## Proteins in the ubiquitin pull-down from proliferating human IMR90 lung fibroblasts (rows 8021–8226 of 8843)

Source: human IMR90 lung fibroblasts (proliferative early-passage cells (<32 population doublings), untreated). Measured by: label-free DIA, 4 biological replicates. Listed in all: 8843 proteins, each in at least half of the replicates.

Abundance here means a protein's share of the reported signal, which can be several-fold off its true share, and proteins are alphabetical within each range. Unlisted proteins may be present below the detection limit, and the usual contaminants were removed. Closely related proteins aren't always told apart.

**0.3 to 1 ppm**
ABHD17A [Q96GS6]; ADNP2 [Q6IQ32]; AMT [P48728]; B3GNT2 [Q9NY97]; CHD6 [Q8TD26]; DGKD [Q16760]; FAM89A [Q96GI7]; HVCN1 [Q96D96]; ID2 [Q02363]; KANSL2 [Q9H9L4]; KIAA1549L [Q6ZVL6]; MED26 [O95402]; MRM2 [Q9UI43]; NMES1 [Q9C002]; PLXNB3 [Q9ULL4]; POC5 [Q8NA72]; REX1BD [Q96EN9]; SERAC1 [Q96JX3]; SESN1 [Q9Y6P5]; SLC43A1 [O75387]; SPAG1 [Q07617]; SPICE1 [Q8N0Z3].
SPIN4 [Q56A73]; TENT2 [Q6PIY7]; VEPH1 [Q14D04]; XPA [P23025]; ZNF773 [Q6PK81].

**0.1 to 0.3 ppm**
ACOT2 [P49753]; ADIPOR1 [Q96A54]; ADPRM [Q3LIE5]; AFAP1L1 [Q8TED9]; AFF1 [P51825]; AFG1L [Q8WV93]; ALPK2 [Q86TB3]; ANKRD34A [Q69YU3]; AP1G2 [O75843]; ARHGEF10L [Q9HCE6]; ATPSCKMT [Q6P4H8]; AZIN1 [O14977]; B9D1 [Q9UPM9]; BAHD1 [Q8TBE0]; BBS4 [Q96RK4]; BCL9 [O00512]; BCORL1 [Q5H9F3]; BDKRB2 [P30411]; BOLA1 [Q9Y3E2]; BORCS8 [Q96FH0]; C2CD3 [Q4AC94]; C8orf76 [Q96K31]; C8orf88 [P0DMB2]; C9orf40 [Q8IXQ3]; C9orf85 [Q96MD7].
CARD10 [Q9BWT7]; CCNE1 [P24864]; CCSER2 [Q9H7U1]; CDK10 [Q15131]; CDKN1B [P46527]; CEP164 [Q9UPV0]; CLK1 [P49759]; CLK4 [Q9HAZ1]; CNNM2 [Q9H8M5]; CNOT6L [Q96LI5]; COQ7 [Q99807]; CORIN [Q9Y5Q5]; COX11 [Q9Y6N1]; CPS1 [P31327]; CTF1 [Q16619]; DDX60L [Q5H9U9]; DEPDC1 [Q5TB30]; DHRS11 [Q6UWP2]; DNA2 [P51530]; DTD2 [Q96FN9]; DUSP22 [Q9NRW4]; EEF1AKMT2 [Q5JPI9]; EPC2 [Q52LR7]; FAM180A [Q6UWF9]; FAM20C [Q8IXL6].
FANCE [Q9HB96]; FBXL6 [Q8N531]; FEM1A [Q9BSK4]; FEZ1 [Q99689]; FLRT3 [Q9NZU0]; GBP3 [Q9H0R5]; GLI3 [P10071]; GLRX2 [Q9NS18]; GPBP1L1 [Q9HC44]; GRAMD1B [A0A1B0GUD6]; GYG2 [O15488]; HIVEP1 [P15822]; HSF2 [Q03933]; IFIH1 [Q9BYX4]; IGFBP3 [P17936]; IL4R [P24394]; ING1 [Q9UK53]; INTU [Q9ULD6]; IRAK2 [O43187]; JMJD4 [Q9H9V9]; KANSL1 [A0A0G2JNB1]; KAT6A [Q92794]; KATNBL1 [Q9H079]; KLF13 [Q9Y2Y9]; KMT5A [Q9NQR1].
LDAF1 [I3NI21]; LRIF1 [Q5T3J3]; LRP4 [O75096]; LZTS1 [Q9Y250]; MAFK [O60675]; MAGEH1 [Q9H213]; MAPK11 [Q15759]; ME3 [Q16798]; MED10 [Q9BTT4]; MED13 [Q9UHV7]; MEX3A [A1L020]; MEX3C [Q5U5Q3]; MLXIP [Q9HAP2]; MSL1 [Q68DK7]; MTG2 [Q9H4K7]; MTMR4 [Q9NYA4]; MYORG [Q6NSJ0]; N4BP2L2 [Q92802]; NBEAL2 [Q6ZNJ1]; NCAM2 [O15394]; NCBP2AS2 [Q69YL0]; NDST2 [P52849]; NEIL3 [Q8TAT5]; NETO2 [Q8NC67]; NPAT [Q14207].
NR3C2 [P08235]; PABIR1 [Q96E09]; PAPOLG [Q9BWT3]; PBX1 [P40424]; PCDHGA6 [Q9Y5G7]; PCDHGB4 [Q9UN71]; PCTP [Q9UKL6]; PDGFC [Q9NRA1]; PICK1 [Q9NRD5]; PLEKHG3 [A1L390]; PLEKHG4 [Q58EX7]; PLXDC2 [Q6UX71]; POLD4 [Q9HCU8]; POLG2 [Q9UHN1]; POLR3K [Q9Y2Y1]; PPARD [Q03181]; PPIP5K1 [Q6PFW1]; PRICKLE1 [Q96MT3]; PRKCE [Q02156]; PRKX [P51817]; PRPH [P41219]; PRR14 [Q9BWN1]; PRR14L [Q5THK1]; PUS10 [Q3MIT2]; RAB6B [Q9NRW1].
RASSF4 [Q9H2L5]; RC3H2 [Q9HBD1]; REV3L [O60673]; RNF146 [Q9NTX7]; RNF26 [Q9BY78]; RNFT2 [Q96EX2]; SEC61A2 [Q9H9S3]; SEL1L3 [Q68CR1]; SLC25A39 [Q9BZJ4]; SLC9B2 [Q86UD5]; SMIM26 [A0A096LP01]; SNRNP35 [Q16560]; SOCS5 [O75159]; SOS2 [Q07890]; SSH2 [Q76I76]; SUSD6 [Q92537]; SUV39H1 [O43463]; TADA2B [Q86TJ2]; TAF13 [Q15543]; TAMALIN [Q7Z6J2]; TCTN1 [Q2MV58]; TENM4 [Q6N022]; TEPSIN [A0A1B0GV70]; TERF1 [P54274]; THAP4 [Q8WY91].
TLCD3A [Q8TBR7]; TM7SF2 [O76062]; TMEM14B/TMEM14DP [Q9NUH8]; TMEM164 [Q5U3C3]; TMEM183A [Q8IXX5]; TRIM55 [Q9BYV6]; TRPS1 [Q9UHF7]; TXNIP [Q9H3M7]; TYSND1 [Q2T9J0]; UBE2Q2 [Q8WVN8]; UBXN2A [P68543]; UHMK1 [Q8TAS1]; VLDLR [P98155]; VPS54 [Q9P1Q0]; WDR35 [Q9P2L0]; WDTC1 [Q8N5D0]; WHR1 [P49842]; WSB1 [Q9Y6I7]; WWP1 [Q9H0M0]; XKR8 [Q9H6D3]; XRCC3 [O43542]; ZBTB2 [Q8N680]; ZMYND19 [Q96E35]; ZNF276 [Q8N554]; ZNF280C [Q8ND82].
ZNF324 [O75467]; ZNF362 [Q5T0B9]; ZNF791 [Q3KP31]; ZNF93 [P35789].